Homo sapiens A8K9A4 – cDNA FLJ75154, highly similar to Homo sapiens heterogeneous nuclear ribonucleoprotein C (C1/C2), mRNA

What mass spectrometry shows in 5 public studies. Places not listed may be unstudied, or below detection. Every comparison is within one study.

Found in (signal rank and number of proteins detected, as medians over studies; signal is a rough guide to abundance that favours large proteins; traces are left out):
mitral valve: rank 480 of 780 (1 study)
hTERT-BJ-5ta fibroblasts: rank 1100 of 2300 (1 study)

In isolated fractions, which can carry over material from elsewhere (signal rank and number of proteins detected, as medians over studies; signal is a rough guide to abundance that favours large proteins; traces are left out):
RPE-1 cells, cell-derived extracellular matrix: rank 140 of 1200 (1 study)
monocyte-derived macrophages, cell surface: rank 240 of 890 (1 study)

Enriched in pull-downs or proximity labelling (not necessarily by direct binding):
anti-FLAG (FLAG-TCF7L1) pull-down vs IgG control [chromatin immunoprecipitates from doxycycline-induced human H9-TCF7L1 embryonic stem cells]: quantified only in FLAG-TCF7L1 (n=3)